Title: Vps16A – Vacuolar protein sorting-associated protein 16 homolog, Drosophila melanogaster

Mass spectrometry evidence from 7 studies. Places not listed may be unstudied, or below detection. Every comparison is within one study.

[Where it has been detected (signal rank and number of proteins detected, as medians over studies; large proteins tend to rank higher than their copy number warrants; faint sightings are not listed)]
head: #2400 of 5300 (3 studies, 1700 to 2600)
S2R+ cells: #2800 of 4200 (1 study)
prepupa: #3700 of 6900 (1 study)

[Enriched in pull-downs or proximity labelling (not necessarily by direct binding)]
active TurboID-Rab2 Q65L vs inactive TurboID-Rab2 S20N [streptavidin pull-downs of biotinylated proteins from flies with pan-neuronal expression of TurboID-Rab2]: 9.8x (n=4)
MIM-Emerald pull-down vs yw control pull-down [anti-GFP pull-downs from salivary glands of third instar Drosophila melanogaster larvae]: 6x (n=4)